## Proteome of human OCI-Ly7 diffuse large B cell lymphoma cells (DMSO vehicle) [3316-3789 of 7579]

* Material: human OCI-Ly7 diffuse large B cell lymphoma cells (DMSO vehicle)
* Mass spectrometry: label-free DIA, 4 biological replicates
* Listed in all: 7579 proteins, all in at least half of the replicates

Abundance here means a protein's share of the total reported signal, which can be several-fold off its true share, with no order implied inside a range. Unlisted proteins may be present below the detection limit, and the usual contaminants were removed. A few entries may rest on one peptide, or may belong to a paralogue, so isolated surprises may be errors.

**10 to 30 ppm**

| gene | protein name |
| --- | --- |
| AAMDC | Mth938 domain-containing protein |
| AARSD1 | Alanyl-tRNA editing protein Aarsd1 |
| AATF | Protein AATF |
| ABHD14B | Putative protein-lysine deacylase ABHD14B |
| ABR | Active breakpoint cluster region-related protein |
| ACP6 | Lysophosphatidic acid phosphatase type 6 |
| ACSF2 | Medium-chain acyl-CoA ligase ACSF2, mitochondrial |
| ACYP2 | Acylphosphatase-2 |
| ADD3 | Gamma-adducin |
| ADO | 2-aminoethanethiol dioxygenase |
| AGFG1 | Arf-GAP domain and FG repeat-containing protein 1 |
| AKAP8L | A-kinase anchor protein 8-like |
| AKNA | Microtubule organization protein AKNA |
| ALDH2 | Aldehyde dehydrogenase, mitochondrial |
| ALDH3A2 | Aldehyde dehydrogenase family 3 member A2 |
| ALKBH7 | Alpha-ketoglutarate-dependent dioxygenase alkB homolog 7, mitochondrial |
| AMPD2 | AMP deaminase 2 |
| AMZ2 | Archaemetzincin-2 |
| ANKHD1 | Ankyrin repeat and KH domain-containing protein 1 |
| ANKRD28 | Serine/threonine-protein phosphatase 6 regulatory ankyrin repeat subunit A |
| ANKRD44 | Serine/threonine-protein phosphatase 6 regulatory ankyrin repeat subunit B |
| ANXA2/ANXA2P2 | Annexin A2 |
| AP1S2 | AP-1 complex subunit sigma-2 |
| AP4E1 | AP-4 complex subunit epsilon-1 |
| APBB2 | Amyloid beta precursor protein binding family B member 2 |
| APOO | MICOS complex subunit MIC26 |
| ARFGEF2 | Brefeldin A-inhibited guanine nucleotide-exchange protein 2 |
| ARHGAP30 | Rho GTPase-activating protein 30 |
| ARHGAP35 | Rho GTPase-activating protein 35 |
| ARHGEF7 | Rho guanine nucleotide exchange factor 7 |
| ARID2 | AT-rich interactive domain-containing protein 2 |
| ARIH2 | E3 ubiquitin-protein ligase ARIH2 |
| ARL14EP | ARL14 effector protein |
| ARL2 | ADP-ribosylation factor-like protein 2 |
| ARMT1 | Damage-control phosphatase ARMT1 |
| ATG13 | Autophagy-related protein 13 |
| ATL3 | Atlastin-3 |
| ATM | Serine-protein kinase ATM |
| ATP2C1 | Calcium-transporting ATPase type 2C member 1 |
| ATP6V0C | V-type proton ATPase 16 kDa proteolipid subunit c |
| ATPAF2 | ATP synthase mitochondrial F1 complex assembly factor 2 |
| BASP1 | Brain acid soluble protein 1 |
| BCL10 | B-cell lymphoma/leukemia 10 |
| BCL2L13 | Bcl-2-like protein 13 |
| BCL6 | B-cell lymphoma 6 protein |
| BIRC6 | Dual E2 ubiquitin-conjugating enzyme/E3 ubiquitin-protein ligase BIRC6 |
| BLK | Tyrosine-protein kinase Blk |
| BLOC1S3 | Biogenesis of lysosome-related organelles complex 1 subunit 3 |
| BLTP3A | Bridge-like lipid transfer protein family member 3A |
| BMP3 | Bone morphogenetic protein 3 |
| BORCS6 | BLOC-1-related complex subunit 6 |
| BPTF | Nucleosome-remodeling factor subunit BPTF |
| BRAT1 | Integrator complex assembly factor BRAT1 |
| BRD2 | Bromodomain-containing protein 2 |
| BTG1 | Protein BTG1 |
| BUB1 | Mitotic checkpoint serine/threonine-protein kinase BUB1 |
| BUB1B | Mitotic checkpoint serine/threonine-protein kinase BUB1 beta |
| C2orf49 | Ashwin |
| C4A/C4B | Complement C4-A |
| CALCOCO2 | Calcium-binding and coiled-coil domain-containing protein 2 |
| CAMLG | Guided entry of tail-anchored proteins factor CAMLG |
| CASP7 | Caspase-7 |
| CBL | E3 ubiquitin-protein ligase CBL |
| CCDC167 | Coiled-coil domain-containing protein 167 |
| CCS | Copper chaperone for superoxide dismutase |
| CD40 | Tumor necrosis factor receptor superfamily member 5 |
| CD70 | CD70 antigen |
| CD84 | SLAM family member 5 |
| CDCA7L | Cell division cycle-associated 7-like protein |
| CDK12 | Cyclin-dependent kinase 12 |
| CDK7 | Cyclin-dependent kinase 7 |
| CEP131 | Centrosomal protein of 131 kDa |
| CFL2 | Cofilin-2 |
| CHAC2 | Glutathione-specific gamma-glutamylcyclotransferase 2 |
| CHP1 | Calcineurin B homologous protein 1 |
| CLASRP | CLK4-associating serine/arginine rich protein |
| CNIH4 | Protein cornichon homolog 4 |
| CNOT7 | CCR4-NOT transcription complex subunit 7 |
| COASY | Bifunctional coenzyme A synthase |
| COIL | Coilin |
| COX7A2 | Cytochrome c oxidase subunit 7A2, mitochondrial |
| COX7A2L | Cytochrome c oxidase subunit 7A2-like, mitochondrial |
| CPT1A | Carnitine O-palmitoyltransferase 1, liver isoform |
| CREB1 | Cyclic AMP-responsive element-binding protein 1 |
| CREG1 | Protein CREG1 |
| CTDP1 | RNA polymerase II subunit A C-terminal domain phosphatase |
| CTSZ | Cathepsin Z |
| CTTN | Src substrate cortactin |
| CTU2 | Cytoplasmic tRNA 2-thiolation protein 2 |
| CUL4A | Cullin-4A |
| CXorf38 | Uncharacterized protein CXorf38 |
| CXXC1 | CXXC-type zinc finger protein 1 |
| CYBA | Cytochrome b-245 light chain |
| DAPP1 | Dual adapter for phosphotyrosine and 3-phosphotyrosine and 3-phosphoinositide |
| DBT | Lipoamide acyltransferase component of branched-chain alpha-keto acid dehydrogenase complex, mitochondrial |
| DCAKD | Dephospho-CoA kinase domain-containing protein |
| DCTN6 | Dynactin subunit 6 |
| DDA1 | DET1- and DDB1-associated protein 1 |
| DDX50 | ATP-dependent RNA helicase DDX50 |
| DDX51 | ATP-dependent RNA helicase DDX51 |
| DENND4A | C-myc promoter-binding protein |
| DERPC | Decreased expression in renal and prostate cancer protein |
| DHRS4 | Dehydrogenase/reductase SDR family member 4 |
| DHTKD1 | 2-oxoadipate dehydrogenase complex component E1 |
| DHX37 | Probable ATP-dependent RNA helicase DHX37 |
| DIP2C/DIP2A | Disco-interacting protein 2 homolog C |
| DMAP1 | DNA methyltransferase 1-associated protein 1 |
| DPF2 | Zinc finger protein ubi-d4 |
| DTL | Denticleless protein homolog |
| DTNBP1 | Dysbindin |
| DTX1 | E3 ubiquitin-protein ligase DTX1 |
| DUSP11 | RNA/RNP complex-1-interacting phosphatase |
| DYM | Dymeclin |
| EAPP | E2F-associated phosphoprotein |
| ECD | Protein ecdysoneless homolog |
| ECT2 | Protein ECT2 |
| EDRF1 | Erythroid differentiation-related factor 1 |
| EEA1 | Early endosome antigen 1 |
| EFCAB5 | EF-hand calcium-binding domain-containing protein 5 |
| EFL1 | Elongation factor-like GTPase 1 |
| EIF4E2 | Eukaryotic translation initiation factor 4E type 2 |
| EIF4ENIF1 | Eukaryotic translation initiation factor 4E transporter |
| EIPR1 | EARP and GARP complex-interacting protein 1 |
| ELF2/ELF1/ELF4 | ETS-related transcription factor Elf-2 |
| ELP2 | Elongator complex protein 2 |
| EML2 | Echinoderm microtubule-associated protein-like 2 |
| ENY2 | Transcription and mRNA export factor ENY2 |
| EP300 | Histone acetyltransferase p300 |
| EPG5 | Ectopic P granules protein 5 homolog |
| EPS15 | Epidermal growth factor receptor substrate 15 |
| ERAP2 | Endoplasmic reticulum aminopeptidase 2 |
| ERI1 | 3'-5' exoribonuclease 1 |
| ERI3 | ERI1 exoribonuclease 3 |
| ERLIN1 | Erlin-1 |
| ESPL1 | Separin |
| EXOC4 | Exocyst complex component 4 |
| EXOC5 | Exocyst complex component 5 |
| EXOC8 | Exocyst complex component 8 |
| EXOSC1 | Exosome complex component CSL4 |
| EYA3 | Protein phosphatase EYA3 |
| FAM32A | Protein FAM32A |
| FBXO22 | F-box only protein 22 |
| FDXR | NADPH:adrenodoxin oxidoreductase, mitochondrial |
| FER | Tyrosine-protein kinase Fer |
| FIS1 | Mitochondrial fission 1 protein |
| FKBP7 | Peptidyl-prolyl cis-trans isomerase FKBP7 |
| FLI1 | Friend leukemia integration 1 transcription factor |
| FLYWCH2 | FLYWCH family member 2 |
| FNBP4 | Formin-binding protein 4 |
| FNTA | Protein farnesyltransferase/geranylgeranyltransferase type-1 subunit alpha |
| FUT8 | Alpha-(1,6)-fucosyltransferase |
| GALNT1 | Polypeptide N-acetylgalactosaminyltransferase 1 |
| GALNT11 | Polypeptide N-acetylgalactosaminyltransferase 11 |
| GATC | Glutamyl-tRNA(Gln) amidotransferase subunit C, mitochondrial |
| GCLM | Glutamate--cysteine ligase regulatory subunit |
| GDPGP1 | GDP-D-glucose phosphorylase 1 |
| GEMIN2 | Gem-associated protein 2 |
| GEN1 | Flap endonuclease GEN homolog 1 |
| GMDS | GDP-mannose 4,6 dehydratase |
| GOLT1B | Vesicle transport protein GOT1B |
| GON7 | EKC/KEOPS complex subunit GON7 |
| GOPC | Golgi-associated PDZ and coiled-coil motif-containing protein |
| GOSR1 | Golgi SNAP receptor complex member 1 |
| GPAT3 | Glycerol-3-phosphate acyltransferase 3 |
| GPATCH1 | G patch domain-containing protein 1 |
| GPD1L | Glycerol-3-phosphate dehydrogenase 1-like protein |
| GPX1 | Glutathione peroxidase 1 |
| GSK3A | Glycogen synthase kinase-3 alpha |
| GTF3C2 | General transcription factor 3C polypeptide 2 |
| GTF3C4 | General transcription factor 3C polypeptide 4 |
| GTF3C5 | General transcription factor 3C polypeptide 5 |
| GTPBP10 | GTP-binding protein 10 |
| GUK1 | Guanylate kinase |
| GYS1 | Glycogen [starch] synthase, muscle |
| H2BC14 | Histone H2B type 1-M |
| HAX1 | HCLS1-associated protein X-1 |
| HEBP2 | Heme-binding protein 2 |
| HERC2 | E3 ubiquitin-protein ligase HERC2 |
| HEXIM1 | Protein HEXIM1 |
| HGFAC | Hepatocyte growth factor activator serine protease |
| HIBADH | 3-hydroxyisobutyrate dehydrogenase, mitochondrial |
| HIP1 | Huntingtin-interacting protein 1 |
| HLA-DOB | HLA class II histocompatibility antigen, DO beta chain |
| HMG20A | High mobility group protein 20A |
| HOOK3 | Protein Hook homolog 3 |
| HOXB4 | Homeobox protein Hox-B4 |
| ICAM3 | Intercellular adhesion molecule 3 |
| IFRD2 | Interferon-related developmental regulator 2 |
| IGHD | Immunoglobulin heavy constant delta |
| IGSF8 | Immunoglobulin superfamily member 8 |
| IKBKG | NF-kappa-B essential modulator |
| INTS13 | Integrator complex subunit 13 |
| INTS4 | Integrator complex subunit 4 |
| INTS9 | Integrator complex subunit 9 |
| IRAK4 | Interleukin-1 receptor-associated kinase 4 |
| IRGQ | Immunity-related GTPase family Q protein |
| ITGAL | Integrin alpha-L |
| JAK1 | Tyrosine-protein kinase JAK1 |
| JMJD6 | Bifunctional arginine demethylase and lysyl-hydroxylase JMJD6 |
| KANK1 | KN motif and ankyrin repeat domain-containing protein 1 |
| KAT8 | Histone acetyltransferase KAT8 |
| KCTD10 | BTB/POZ domain-containing adapter for CUL3-mediated RhoA degradation protein 3 |
| KDM2A | Lysine-specific demethylase 2A |
| KEAP1 | Kelch-like ECH-associated protein 1 |
| KIF18B | Kinesin-like protein KIF18B |
| KIFAP3 | Kinesin-associated protein 3 |
| KNOP1 | Lysine-rich nucleolar protein 1 |
| KTI12 | Protein KTI12 homolog |
| LAMTOR2 | Ragulator complex protein LAMTOR2 |
| LEMD3 | Inner nuclear membrane protein Man1 |
| LETM1 | Mitochondrial proton/calcium exchanger protein |
| LHPP | Phospholysine phosphohistidine inorganic pyrophosphate phosphatase |
| LIAS | Lipoyl synthase, mitochondrial |
| LIG3 | DNA ligase 3 |
| LMCD1 | LIM and cysteine-rich domains protein 1 |
| LRRC58 | Leucine-rich repeat-containing protein 58 |
| LRRC8C | Volume-regulated anion channel subunit LRRC8C |
| LSM1 | U6 snRNA-associated Sm-like protein LSm1 |
| LSR | Lipolysis-stimulated lipoprotein receptor |
| LYPLAL1 | Lysophospholipase-like protein 1 |
| LYRM2 | LYR motif-containing protein 2 |
| MAK16 | Protein MAK16 homolog |
| MAP2K3 | Dual specificity mitogen-activated protein kinase kinase 3 |
| MAP3K4 | Mitogen-activated protein kinase kinase kinase 4 |
| MAP7D1 | MAP7 domain-containing protein 1 |
| MAP7D3 | MAP7 domain-containing protein 3 |
| MAPK8 | Mitogen-activated protein kinase 8 |
| MAPKAPK2/MAPKAPK3 | MAP kinase-activated protein kinase 2 |
| MARF1 | Meiosis regulator and mRNA stability factor 1 |
| MARK2/MARK3 | Serine/threonine-protein kinase MARK2 |
| MAST3 | Microtubule-associated serine/threonine-protein kinase 3 |
| MBD4 | Methyl-CpG-binding domain protein 4 |
| MBP | Myelin basic protein |
| MEAF6 | Chromatin modification-related protein MEAF6 |
| MED17 | Mediator of RNA polymerase II transcription subunit 17 |
| MED23 | Mediator of RNA polymerase II transcription subunit 23 |
| MED26 | Mediator of RNA polymerase II transcription subunit 26 |
| MED27 | Mediator of RNA polymerase II transcription subunit 27 |
| MED6 | Mediator of RNA polymerase II transcription subunit 6 |
| MED8 | Mediator of RNA polymerase II transcription subunit 8 |
| MEN1 | Menin |
| METTL16 | RNA N(6)-adenosine-methyltransferase METTL16 |
| METTL3 | N(6)-adenosine-methyltransferase catalytic subunit METTL3 |
| MFAP3/MFAP3L | Microfibril-associated glycoprotein 3 |
| MGA | MAX gene-associated protein |
| MGMT | Methylated-DNA--protein-cysteine methyltransferase |
| MICAL1 | [F-actin]-monooxygenase MICAL1 |
| MIEF1 | Mitochondrial dynamics protein MIEF1 |
| MIEN1 | Migration and invasion enhancer 1 |
| MIS18A | Protein Mis18-alpha |
| MMTAG2 | Multiple myeloma tumor-associated protein 2 |
| MORC2 | ATPase MORC2 |
| MORC3 | MORC family CW-type zinc finger protein 3 |
| MOV10 | Helicase MOV-10 |
| MPC1 | Mitochondrial pyruvate carrier 1 |
| MPG | DNA-3-methyladenine glycosylase |
| MPI | Mannose-6-phosphate isomerase |
| MPZL1 | Myelin protein zero-like protein 1 |
| MRFAP1 | MORF4 family-associated protein 1 |
| MRM1 | rRNA methyltransferase 1, mitochondrial |
| MRPL54 | Large ribosomal subunit protein mL54 |
| MRRF | Ribosome-recycling factor, mitochondrial |
| MSL1 | Male-specific lethal 1 homolog |
| MT-ND1 | NADH-ubiquinone oxidoreductase chain 1 |
| MT-ND5 | NADH-ubiquinone oxidoreductase chain 5 |
| MTCH1 | Mitochondrial carrier homolog 1 |
| MTHFR | Methylenetetrahydrofolate reductase (NADPH) |
| MTHFS | 5-formyltetrahydrofolate cyclo-ligase |
| MTRR | Methionine synthase reductase |
| MTX2 | Metaxin-2 |
| NADK | NAD kinase |
| NCAPH2 | Condensin-2 complex subunit H2 |
| NCEH1 | Neutral cholesterol ester hydrolase 1 |
| NCOR2 | Nuclear receptor corepressor 2 |
| NDFIP1 | NEDD4 family-interacting protein 1 |
| NDUFA11 | NADH dehydrogenase [ubiquinone] 1 alpha subcomplex subunit 11 |
| NDUFA3 | NADH dehydrogenase [ubiquinone] 1 alpha subcomplex subunit 3 |
| NDUFB9 | NADH dehydrogenase [ubiquinone] 1 beta subcomplex subunit 9 |
| NFKBIB | NF-kappa-B inhibitor beta |
| NFYA | Nuclear transcription factor Y subunit alpha |
| NHLRC2 | NHL repeat-containing protein 2 |
| NLE1 | Notchless protein homolog 1 |
| NOMO3/NOMO2 | BOS complex subunit NOMO3 |
| NOPCHAP1 | NOP protein chaperone 1 |
| NSMCE3 | Non-structural maintenance of chromosomes element 3 homolog |
| NSUN3 | tRNA (cytosine(34)-C(5))-methyltransferase, mitochondrial |
| NUBP1 | Cytosolic Fe-S cluster assembly factor NUBP1 |
| NUDT15 | Nucleotide triphosphate diphosphatase NUDT15 |
| NUDT9 | ADP-ribose pyrophosphatase, mitochondrial |
| NUP42 | Nucleoporin NUP42 |
| ORC3 | Origin recognition complex subunit 3 |
| OSBPL10 | Oxysterol-binding protein-related protein 10 |
| OSBPL3 | Oxysterol-binding protein-related protein 3 |
| P2RY8 | S-geranylgeranyl-glutathione receptor P2RY8 |
| P3H1 | Prolyl 3-hydroxylase 1 |
| PAAF1 | Proteasomal ATPase-associated factor 1 |
| PAIP1 | Polyadenylate-binding protein-interacting protein 1 |
| PALD1 | Paladin |
| PAPOLA | Poly(A) polymerase alpha |
| PATL1 | Protein PAT1 homolog 1 |
| PAWR | PRKC apoptosis WT1 regulator protein |
| PAXBP1 | PAX3- and PAX7-binding protein 1 |
| PAXIP1 | PAX-interacting protein 1 |
| PCK2 | Phosphoenolpyruvate carboxykinase [GTP], mitochondrial |
| PCYOX1L | Prenylcysteine oxidase 1-like |
| PCYT1A/PCYT1B | Choline-phosphate cytidylyltransferase A |
| PDHX | Pyruvate dehydrogenase protein X component, mitochondrial |
| PDIA5 | Protein disulfide-isomerase A5 |
| PEX16 | Peroxisomal membrane protein PEX16 |
| PFDN5 | Prefoldin subunit 5 |
| PFKFB2 | 6-phosphofructo-2-kinase/fructose-2,6-bisphosphatase 2 |
| PGGT1B | Geranylgeranyl transferase type-1 subunit beta |
| PHPT1 | 14 kDa phosphohistidine phosphatase |
| PI4K2A | Phosphatidylinositol 4-kinase type 2-alpha |
| PIGT | GPI-anchor transamidase component PIGT |
| PIK3R1 | Phosphatidylinositol 3-kinase regulatory subunit alpha |
| PIP4K2C | Phosphatidylinositol 5-phosphate 4-kinase type-2 gamma |
| PKN1 | Serine/threonine-protein kinase N1 |
| PMS2 | Mismatch repair endonuclease PMS2 |
| POGK | Pogo transposable element with KRAB domain |
| POLR2G | DNA-directed RNA polymerase II subunit RPB7 |
| POLR3C | DNA-directed RNA polymerase III subunit RPC3 |
| POLR3D | DNA-directed RNA polymerase III subunit RPC4 |
| POP4 | Ribonuclease P protein subunit p29 |
| POU2F1 | POU domain, class 2, transcription factor 1 |
| PPIE | Peptidyl-prolyl cis-trans isomerase E |
| PPM1F | Protein phosphatase 1F |
| PPP3CA/PPP3CB | Protein phosphatase 3 catalytic subunit alpha |
| PPP3CC/PPP3CA/PPP3CB | Serine/threonine-protein phosphatase 2B catalytic subunit gamma isoform |
| PPP4R2 | Serine/threonine-protein phosphatase 4 regulatory subunit 2 |
| PPP4R3B | Serine/threonine-protein phosphatase 4 regulatory subunit 3B |
| PPT2 | Lysosomal thioesterase PPT2 |
| PRC1 | Protein regulator of cytokinesis 1 |
| PRKACA | cAMP-dependent protein kinase catalytic subunit alpha |
| PRORP | Mitochondrial ribonuclease P catalytic subunit |
| PRPF39 | Pre-mRNA-processing factor 39 |
| PSMD5 | 26S proteasome non-ATPase regulatory subunit 5 |
| PTRHD1 | Putative peptidyl-tRNA hydrolase PTRHD1 |
| PTTG1/PTTG2 | Securin |
| PURB | Transcriptional regulator protein Pur-beta |
| PXK | PX domain-containing protein kinase-like protein |
| QSOX2 | Sulfhydryl oxidase 2 |
| RAB9A | Ras-related protein Rab-9A |
| RABGEF1 | Rab5 GDP/GTP exchange factor |
| RABGGTB | Geranylgeranyl transferase type-2 subunit beta |
| RAD18 | E3 ubiquitin-protein ligase RAD18 |
| RAD51 | DNA repair protein RAD51 homolog 1 |
| RAD51AP1 | RAD51-associated protein 1 |
| RASGRP2 | RAS guanyl-releasing protein 2 |
| RBM10 | RNA-binding protein 10 |
| RBM33 | RNA-binding protein 33 |
| RBM38/RBM24 | RNA-binding protein 38 |
| RBX1 | E3 ubiquitin-protein ligase RBX1 |
| RCOR1 | REST corepressor 1 |
| RDX | Radixin |
| RECQL5 | ATP-dependent DNA helicase Q5 |
| RENBP | N-acylglucosamine 2-epimerase |
| RFK | Riboflavin kinase |
| RHOT1 | Mitochondrial Rho GTPase 1 |
| RIMOC1 | RAB7A-interacting MON1-CCZ1 complex subunit 1 |
| RINT1 | RAD50-interacting protein 1 |
| RMI1 | RecQ-mediated genome instability protein 1 |
| RNF144B | E3 ubiquitin-protein ligase RNF144B |
| RPAP1 | RNA polymerase II-associated protein 1 |
| RPP40 | Ribonuclease P protein subunit p40 |
| RRAGA | Ras-related GTP-binding protein A |
| RWDD1 | RWD domain-containing protein 1 |
| SAMD1 | Sterile alpha motif domain-containing protein 1 |
| SCAMP4 | Secretory carrier-associated membrane protein 4 |
| SCARB1 | Scavenger receptor class B member 1 |
| SDR39U1 | Epimerase family protein SDR39U1 |
| SEC14L1 | SEC14-like protein 1 |
| SEC16A | Protein transport protein Sec16A |
| SEC24B | Protein transport protein Sec24B |
| SEMA4A | Semaphorin-4A |
| SENP3 | Sentrin-specific protease 3 |
| SESN1 | Sestrin-1 |
| SETD3 | Actin-histidine N-methyltransferase |
| SFSWAP | Splicing factor, suppressor of white-apricot homolog |
| SFT2D2 | Vesicle transport protein SFT2B |
| SGO1 | Shugoshin 1 |
| SGPP1 | Sphingosine-1-phosphate phosphatase 1 |
| SHC1 | SHC-transforming protein 1 |
| SIGMAR1 | Sigma non-opioid intracellular receptor 1 |
| SIRT5 | NAD-dependent protein deacylase sirtuin-5, mitochondrial |
| SIRT6 | NAD-dependent protein deacylase sirtuin-6 |
| SKA2 | Spindle and kinetochore-associated protein 2 |
| SKIC2 | Superkiller complex protein 2 |
| SLC12A2 | Solute carrier family 12 member 2 |
| SLC25A32 | Solute carrier family 25 member 32 |
| SLC25A40 | Mitochondrial glutathione transporter SLC25A40 |
| SLC35A1 | CMP-sialic acid transporter |
| SLC38A1 | Sodium-coupled neutral amino acid symporter 1 |
| SLK | STE20-like serine/threonine-protein kinase |
| SLX9 | Ribosome biogenesis protein SLX9 homolog |
| SMAD3/SMAD2/SMAD9 | Mothers against decapentaplegic homolog 3 |
| SMCO4 | Single-pass membrane and coiled-coil domain-containing protein 4 |
| SNAPC5 | snRNA-activating protein complex subunit 5 |
| SNIP1 | Smad nuclear-interacting protein 1 |
| SNRNP27 | U4/U6.U5 small nuclear ribonucleoprotein 27 kDa protein |
| SNX15 | Sorting nexin-15 |
| SOAT1 | Sterol O-acyltransferase 1 |
| SORD | Sorbitol dehydrogenase |
| SORT1 | Sortilin |
| SP140L/SP100 | Nuclear body protein SP140-like protein |
| SREK1 | Splicing regulatory glutamine/lysine-rich protein 1 |
| STK38 | Serine/threonine-protein kinase 38 |
| SUGP1 | SURP and G-patch domain-containing protein 1 |
| SUPV3L1 | ATP-dependent RNA helicase SUPV3L1, mitochondrial |
| SYF2 | Pre-mRNA-splicing factor SYF2 |
| TBC1D13 | TBC1 domain family member 13 |
| TBCD | Tubulin-specific chaperone D |
| TCEANC2 | Transcription elongation factor A N-terminal and central domain-containing protein 2 |
| TDP1 | Tyrosyl-DNA phosphodiesterase 1 |
| TFEB/TFE3/MITF | Transcription factor EB |
| TIMELESS | Protein timeless homolog |
| TIMM10 | Mitochondrial import inner membrane translocase subunit Tim10 |
| TIMM8B | Mitochondrial import inner membrane translocase subunit Tim8 B |
| TLE3/TLE4/TLE1 | Transducin-like enhancer protein 3 |
| TLE5 | TLE family member 5 |
| TLK1 | Serine/threonine-protein kinase tousled-like 1 |
| TLK2/TLK1 | Serine/threonine-protein kinase tousled-like 2 |
| TMEM258 | Dolichyl-diphosphooligosaccharide--protein glycosyltransferase subunit TMEM258 |
| TMEM43 | Transmembrane protein 43 |
| TMEM9/TMEM9B | Proton-transporting V-type ATPase complex assembly regulator TMEM9 |
| TMX3 | Protein disulfide-isomerase TMX3 |
| TOR1A | Torsin-1A |
| TOR1AIP1 | Torsin-1A-interacting protein 1 |
| TOX4 | TOX high mobility group box family member 4 |
| TRAF2 | TNF receptor-associated factor 2 |
| TRAPPC2L | Trafficking protein particle complex subunit 2-like protein |
| TRIP11 | Thyroid receptor-interacting protein 11 |
| TRMT10A | tRNA methyltransferase 10 homolog A |
| TRMT2A | tRNA (uracil-5-)-methyltransferase homolog A |
| TSPAN3 | Tetraspanin-3 |
| TTC27 | Tetratricopeptide repeat protein 27 |
| TTC9 | Tetratricopeptide repeat protein 9A |
| TTF2 | Transcription termination factor 2 |
| TUBD1 | Tubulin delta chain |
| TUBGCP5 | Gamma-tubulin complex component 5 |
| TWF1 | Twinfilin-1 |
| UBE2Q1 | Ubiquitin-conjugating enzyme E2 Q1 |
| UBFD1 | Ubiquitin domain-containing protein UBFD1 |
| URI1 | Unconventional prefoldin RPB5 interactor 1 |
| UROD | Uroporphyrinogen decarboxylase |
| USP36 | Ubiquitin carboxyl-terminal hydrolase 36 |
| VAMP2/VAMP3/VAMP1 | Vesicle-associated membrane protein 2 |
| VIRMA | Protein virilizer homolog |
| VKORC1L1 | Vitamin K epoxide reductase complex subunit 1-like protein 1 |
| VMA22 | Vacuolar ATPase assembly protein VMA22 |
| VPS26B | Vacuolar protein sorting-associated protein 26B |
| VPS33B | Vacuolar protein sorting-associated protein 33B |
| VPS35L | VPS35 endosomal protein-sorting factor-like |
| VRK3 | Serine/threonine-protein kinase VRK3 |
| VWA8 | von Willebrand factor A domain-containing protein 8 |
| WASH3P/WASH2P | Putative WAS protein family homolog 3 |
| WDR75 | WD repeat-containing protein 75 |
| WDR89 | WD repeat-containing protein 89 |
| WEE1 | Wee1-like protein kinase |
| YEATS4 | YEATS domain-containing protein 4 |
| YRDC | Threonylcarbamoyl-AMP synthase |
| YTHDF1 | YTH domain-containing family protein 1 |
| ZC3H7B | Zinc finger CCCH domain-containing protein 7B |
| ZC3H8 | Zinc finger CCCH domain-containing protein 8 |
| ZFPL1 | Zinc finger protein-like 1 |
| ZMYM2 | Zinc finger MYM-type protein 2 |
| ZMYM4 | Zinc finger MYM-type protein 4 |
| ZMYND8 | MYND-type zinc finger-containing chromatin reader ZMYND8 |
| ZNF48 | Zinc finger protein 48 |
| ZNF516 | Zinc finger protein 516 |
| ZNF608 | Zinc finger protein 608 |
| ZNF609 | Zinc finger protein 609 |
| ZNF8 | Zinc finger protein 8 |
| ZNF93/ZNF431/ZNF92 | Zinc finger protein 93 |